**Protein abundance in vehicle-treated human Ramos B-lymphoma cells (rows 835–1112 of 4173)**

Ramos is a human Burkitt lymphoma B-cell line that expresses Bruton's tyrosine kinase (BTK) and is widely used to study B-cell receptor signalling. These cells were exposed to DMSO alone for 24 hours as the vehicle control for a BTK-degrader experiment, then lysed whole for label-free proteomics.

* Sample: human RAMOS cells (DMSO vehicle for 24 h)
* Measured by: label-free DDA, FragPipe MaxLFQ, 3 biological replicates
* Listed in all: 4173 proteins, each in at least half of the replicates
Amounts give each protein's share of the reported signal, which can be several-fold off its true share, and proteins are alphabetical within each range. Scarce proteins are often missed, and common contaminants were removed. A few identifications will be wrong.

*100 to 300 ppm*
AARS2 (Alanine--tRNA ligase, mitochondrial); ABRAXAS2 (BRISC complex subunit Abraxas 2); ACAA2 (3-ketoacyl-CoA thiolase, mitochondrial); ACIN1 (Apoptotic chromatin condensation inducer in the nucleus); ACSL4 (Long-chain-fatty-acid--CoA ligase 4); ACTL6A (Actin-like protein 6A); ADSS2 (Adenylosuccinate synthetase isozyme 2); AKR1A1 (Aldo-keto reductase family 1 member A1); ALDH18A1 (Delta-1-pyrroline-5-carboxylate synthase); ALDH9A1 (4-trimethylaminobutyraldehyde dehydrogenase); ANXA11 (Annexin A11); ANXA7 (Annexin A7); AP1M1 (AP-1 complex subunit mu-1); ARCN1 (Coatomer subunit delta); ARF4 (ADP-ribosylation factor 4); ARF5 (ADP-ribosylation factor 5); ARHGEF1 (Rho guanine nucleotide exchange factor 1); ARID3A (AT-rich interactive domain-containing protein 3A).
ARL6IP5 (PRA1 family protein 3); ARL8B (ADP-ribosylation factor-like protein 8B); ATAD3B (ATPase family AAA domain-containing protein 3B); ATP5F1E (ATP synthase F(1) complex subunit epsilon, mitochondrial); ATP6V1B2 (V-type proton ATPase subunit B, brain isoform); ATXN2L (Ataxin-2-like protein); BAZ1B (Tyrosine-protein kinase BAZ1B); BCLAF1 (Bcl-2-associated transcription factor 1); BLMH (Bleomycin hydrolase); BOP1 (Ribosome biogenesis protein BOP1); CAPZA2 (F-actin-capping protein subunit alpha-2); CASP3 (Caspase-3); CAT (Catalase); CCDC124 (Coiled-coil domain-containing protein 124); CD74 (HLA class II histocompatibility antigen gamma chain); CD79A (B-cell antigen receptor complex-associated protein alpha chain); CDC5L (Cell division cycle 5-like protein); CDK13 (Cyclin-dependent kinase 13).
CELF1 (CUGBP Elav-like family member 1); CHMP4A (Charged multivesicular body protein 4a); CISD1 (CDGSH iron-sulfur domain-containing protein 1); CISD2 (CDGSH iron-sulfur domain-containing protein 2); COPE (Coatomer subunit epsilon); COPS3 (COP9 signalosome complex subunit 3); CORO7 (Coronin-7); COX6B1 (Cytochrome c oxidase subunit 6B1); COX7A2 (Cytochrome c oxidase subunit 7A2, mitochondrial); CPNE1 (Copine-1); CSNK2A1 (Casein kinase II subunit alpha); CSNK2B (Casein kinase II subunit beta); CUL1 (Cullin-1); CYFIP2 (Cytoplasmic FMR1-interacting protein 2); DCTPP1 (dCTP pyrophosphatase 1); DDB1 (DNA damage-binding protein 1); DDX27 (Probable ATP-dependent RNA helicase DDX27); DDX42 (ATP-dependent RNA helicase DDX42).
DDX46 (Probable ATP-dependent RNA helicase DDX46); DDX50 (ATP-dependent RNA helicase DDX50); DHCR7 (7-dehydrocholesterol reductase); DIS3 (Exosome complex exonuclease RRP44); DLAT (Dihydrolipoyllysine-residue acetyltransferase component of pyruvate dehydrogenase complex, mitochondrial); DLST (Dihydrolipoyllysine-residue succinyltransferase component of 2-oxoglutarate dehydrogenase complex, mitochondrial); DNAJB1 (DnaJ homolog subfamily B member 1); DNM2 (Dynamin-2); DNPH1 (5-hydroxymethyl-dUMP N-hydrolase); DOCK2 (Dedicator of cytokinesis protein 2); DSTN (Destrin); DTYMK (Thymidylate kinase); DYNC1LI1 (Cytoplasmic dynein 1 light intermediate chain 1); ECH1 (Delta(3,5)-Delta(2,4)-dienoyl-CoA isomerase, mitochondrial); EIF1 (Eukaryotic translation initiation factor 1); EIF2B1 (Translation initiation factor eIF2B subunit alpha); EIF2B3 (Translation initiation factor eIF2B subunit gamma); EIF4EBP1 (Eukaryotic translation initiation factor 4E-binding protein 1).
EIF4G2 (Eukaryotic translation initiation factor 4 gamma 2); ELMO1 (Engulfment and cell motility protein 1); EMC1 (ER membrane protein complex subunit 1); EPS15 (Epidermal growth factor receptor substrate 15); ERP44 (Endoplasmic reticulum resident protein 44); FAM107B (Protein FAM107B); FARSA (Phenylalanine--tRNA ligase alpha subunit); FTH1 (Ferritin heavy chain); FXR1 (RNA-binding protein FXR1); GAR1 (H/ACA ribonucleoprotein complex subunit 1); GCA (Grancalcin); GMFG (Glia maturation factor gamma); GNAI3 (Guanine nucleotide-binding protein G(i) subunit alpha-3); GNB2 (Guanine nucleotide-binding protein G(I)/G(S)/G(T) subunit beta-2); GORASP2 (Golgi reassembly-stacking protein 2); GRPEL1 (GrpE protein homolog 1, mitochondrial); HAT1 (Histone acetyltransferase type B catalytic subunit); HIP1 (Huntingtin-interacting protein 1).
HNRNPUL2 (Heterogeneous nuclear ribonucleoprotein U-like protein 2); HSD17B12 (Very-long-chain 3-oxoacyl-CoA reductase); IARS2 (Isoleucine--tRNA ligase, mitochondrial); IDI1 (Isopentenyl-diphosphate Delta-isomerase 1); ILKAP (Integrin-linked kinase-associated serine/threonine phosphatase 2C); JCHAIN (Immunoglobulin J chain); KLC1 (Kinesin light chain 1); KPNA3 (Importin subunit alpha-4); KPNA4 (Importin subunit alpha-3); KTN1 (Kinectin); LARP7 (La-related protein 7); LPXN (Leupaxin); LSM2 (U6 snRNA-associated Sm-like protein LSm2); LSM3 (U6 snRNA-associated Sm-like protein LSm3); LSM7 (U6 snRNA-associated Sm-like protein LSm7); LSS (Lanosterol synthase); M6PR (Cation-dependent mannose-6-phosphate receptor); MAPK1 (Mitogen-activated protein kinase 1).
MAPRE2 (Microtubule-associated protein RP/EB family member 2); MAT2B (Methionine adenosyltransferase 2 subunit beta); ME2 (NAD-dependent malic enzyme, mitochondrial); MEF2B (Myocyte-specific enhancer factor 2B); MESD (LRP chaperone MESD); METAP1 (Methionine aminopeptidase 1); METAP2 (Methionine aminopeptidase 2); MKI67 (Proliferation marker protein Ki-67); MOB1A (MOB kinase activator 1A); MRPL12 (Large ribosomal subunit protein bL12m); MRPL4 (Large ribosomal subunit protein uL4m); MRPS10 (Small ribosomal subunit protein uS10m); MRPS7 (Small ribosomal subunit protein uS7m); MTAP (S-methyl-5'-thioadenosine phosphorylase); MTCH2 (Mitochondrial carrier homolog 2); MVD (Diphosphomevalonate decarboxylase); NAGK (N-acetyl-D-glucosamine kinase); NDUFA10 (NADH dehydrogenase [ubiquinone] 1 alpha subcomplex subunit 10, mitochondrial).
NDUFA8 (NADH dehydrogenase [ubiquinone] 1 alpha subcomplex subunit 8); NDUFA9 (NADH dehydrogenase [ubiquinone] 1 alpha subcomplex subunit 9, mitochondrial); NDUFAB1 (Acyl carrier protein, mitochondrial); NDUFB10 (NADH dehydrogenase [ubiquinone] 1 beta subcomplex subunit 10); NDUFB3 (NADH dehydrogenase [ubiquinone] 1 beta subcomplex subunit 3); NDUFB4 (NADH dehydrogenase [ubiquinone] 1 beta subcomplex subunit 4); NDUFC2 (NADH dehydrogenase [ubiquinone] 1 subunit C2); NDUFS1 (NADH-ubiquinone oxidoreductase 75 kDa subunit, mitochondrial); NDUFS7 (NADH dehydrogenase [ubiquinone] iron-sulfur protein 7, mitochondrial); NHERF1 (Na(+)/H(+) exchange regulatory cofactor NHE-RF1); NSF (Vesicle-fusing ATPase); NSUN2 (RNA cytosine C(5)-methyltransferase NSUN2); NUCKS1 (Nuclear ubiquitous casein and cyclin-dependent kinase substrate 1); NUFIP2 (FMR1-interacting protein NUFIP2); OAT (Ornithine aminotransferase, mitochondrial); OPA1 (Dynamin-like GTPase OPA1, mitochondrial); OSBP (Oxysterol-binding protein 1); PCK2 (Phosphoenolpyruvate carboxykinase [GTP], mitochondrial).
PCMT1 (Protein-L-isoaspartate(D-aspartate) O-methyltransferase); PDCD6 (Programmed cell death protein 6); PFAS (Phosphoribosylformylglycinamidine synthase); PFDN1 (Prefoldin subunit 1); PFKL (ATP-dependent 6-phosphofructokinase, liver type); PGAM5 (Serine/threonine-protein phosphatase PGAM5, mitochondrial); PIN1 (Peptidyl-prolyl cis-trans isomerase NIMA-interacting 1); PNN (Pinin); POFUT1 (GDP-fucose protein O-fucosyltransferase 1); PPAT (Amidophosphoribosyltransferase); PPID (Peptidyl-prolyl cis-trans isomerase D); PPIL1 (Peptidyl-prolyl cis-trans isomerase-like 1); PPIL3 (Peptidyl-prolyl cis-trans isomerase-like 3); PPP1CC (Serine/threonine-protein phosphatase PP1-gamma catalytic subunit); PPP1R8 (Nuclear inhibitor of protein phosphatase 1); PPP2R1B (Serine/threonine-protein phosphatase 2A 65 kDa regulatory subunit A beta isoform); PPP5C (Serine/threonine-protein phosphatase 5); PPP6C (Serine/threonine-protein phosphatase 6 catalytic subunit).
PRAF2 (PRA1 family protein 2); PRDX4 (Peroxiredoxin-4); PRKAR2B (cAMP-dependent protein kinase type II-beta regulatory subunit); PRPF40A (Pre-mRNA-processing factor 40 homolog A); PRPF6 (Pre-mRNA-processing factor 6); PSIP1 (PC4 and SFRS1-interacting protein); PSMB9 (Proteasome subunit beta type-9); PSMD6 (26S proteasome non-ATPase regulatory subunit 6); PSPH (Phosphoserine phosphatase); PTP4A2 (Protein tyrosine phosphatase type IVA 2); PYCR1 (Pyrroline-5-carboxylate reductase 1, mitochondrial); PYCR2 (Pyrroline-5-carboxylate reductase 2); PYM1 (Partner of Y14 and mago); QARS1 (Glutamine--tRNA ligase); RAB21 (Ras-related protein Rab-21); RAD50 (DNA repair protein RAD50); RAE1 (mRNA export factor RAE1); RAVER1 (Ribonucleoprotein PTB-binding 1).
RBM25 (RNA-binding protein 25); RNH1 (Ribonuclease inhibitor); RPA1 (Replication protein A 70 kDa DNA-binding subunit); RPF2 (Ribosome production factor 2 homolog); RPL7L1 (Ribosomal protein uL30-like); RPN2 (Dolichyl-diphosphooligosaccharide--protein glycosyltransferase subunit 2); RRP12 (RRP12-like protein); SAP18 (Histone deacetylase complex subunit SAP18); SBDS (Ribosome maturation protein SBDS); SCAMP1 (Secretory carrier-associated membrane protein 1); SCAMP2 (Secretory carrier-associated membrane protein 2); SCD (Stearoyl-CoA desaturase); SCRN1 (Secernin-1); SDF2L1 (Stromal cell-derived factor 2-like protein 1); SEC24C (Protein transport protein Sec24C); SEC62 (Translocation protein SEC62); SEC63 (Translocation protein SEC63 homolog); SERPINB9 (Serpin B9).
SF3B2 (Splicing factor 3B subunit 2); SF3B6 (Splicing factor 3B subunit 6); SGTA (Small glutamine-rich tetratricopeptide repeat-containing protein alpha); SKP1 (S-phase kinase-associated protein 1); SLC2A5 (Solute carrier family 2, facilitated glucose transporter member 5); SMAP (Small acidic protein); SMARCC2 (SWI/SNF complex subunit SMARCC2); SMC1A (Structural maintenance of chromosomes protein 1A); SMC2 (Structural maintenance of chromosomes protein 2); SMC3 (Structural maintenance of chromosomes protein 3); SNW1 (SNW domain-containing protein 1); SRPRA (Signal recognition particle receptor subunit alpha); SRPRB (Signal recognition particle receptor subunit beta); SRRT (Serrate RNA effector molecule homolog); SRSF5 (Serine/arginine-rich splicing factor 5); STK4 (Serine/threonine-protein kinase 4); STRBP (Spermatid perinuclear RNA-binding protein); STXBP6 (Syntaxin-binding protein 6).
SUPT5H (Transcription elongation factor SPT5); SWAP70 (Switch-associated protein 70); TAF15 (TATA-binding protein-associated factor 2N); TARDBP (TAR DNA-binding protein 43); TBCB (Tubulin-folding cofactor B); TCERG1 (Transcription elongation regulator 1); TECR (Very-long-chain enoyl-CoA reductase); TFAM (Transcription factor A, mitochondrial); THOP1 (Thimet oligopeptidase); THUMPD1 (THUMP domain-containing protein 1); TIA1 (Cytotoxic granule associated RNA binding protein TIA1); TIPRL (TIP41-like protein); TMA16 (Translation machinery-associated protein 16); TMA7 (Translation machinery-associated protein 7); TMED9 (Transmembrane emp24 domain-containing protein 9); TOMM34 (Mitochondrial import receptor subunit TOM34); TOMM70 (Mitochondrial import receptor subunit TOM70); TPD52L2 (Tumor protein D54).
TPP2 (Tripeptidyl-peptidase 2); TSFM (Elongation factor Ts, mitochondrial); TUBA1A (Tubulin alpha-1A chain); TXNDC12 (Thioredoxin domain-containing protein 12); UBAP2L (Ubiquitin-associated protein 2-like); UBE2K (Ubiquitin-conjugating enzyme E2 K); UBLCP1 (Ubiquitin-like domain-containing CTD phosphatase 1); UFC1 (Ubiquitin-fold modifier-conjugating enzyme 1); UFL1 (E3 UFM1-protein ligase 1); UHRF1 (E3 ubiquitin-protein ligase UHRF1); UNC45A (Protein unc-45 homolog A); UQCRB (Cytochrome b-c1 complex subunit 7); UQCRQ (Cytochrome b-c1 complex subunit 8); USP5 (Ubiquitin carboxyl-terminal hydrolase 5); VAMP8 (Vesicle-associated membrane protein 8); VBP1 (Prefoldin subunit 3); VPS29 (Vacuolar protein sorting-associated protein 29); VPS35 (Vacuolar protein sorting-associated protein 35).
WBP2 (WW domain-binding protein 2); WDR37 (WD repeat-containing protein 37); XPOT (Exportin-T); XRN2 (5'-3' exoribonuclease 2); YKT6 (Synaptobrevin homolog YKT6); YWHAH (14-3-3 protein eta); ZC3H15 (Zinc finger CCCH domain-containing protein 15); ZC3HAV1 (Zinc finger CCCH-type antiviral protein 1); ZRANB2 (Zinc finger Ran-binding domain-containing protein 2).

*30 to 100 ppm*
AHCTF1 (Protein ELYS); CEBPZ (CCAAT/enhancer-binding protein zeta); FTSJ3 (pre-rRNA 2'-O-ribose RNA methyltransferase FTSJ3); G6PD (Glucose-6-phosphate 1-dehydrogenase); ITGB1 (Integrin beta-1); LRRC47 (Leucine-rich repeat-containing protein 47); MSH2 (DNA mismatch repair protein Msh2); NCAPG (Condensin complex subunit 3); NPM3 (Nucleoplasmin-3); PACSIN1 (Protein kinase C and casein kinase substrate in neurons protein 1); PRPS2 (Ribose-phosphate pyrophosphokinase 2); RBM12 (RNA-binding protein 12); RNASEH2C (Ribonuclease H2 subunit C); SDHB (Succinate dehydrogenase [ubiquinone] iron-sulfur subunit, mitochondrial); SEC13 (Protein SEC13 homolog); TFG (Protein TFG); ZMPSTE24 (CAAX prenyl protease 1 homolog).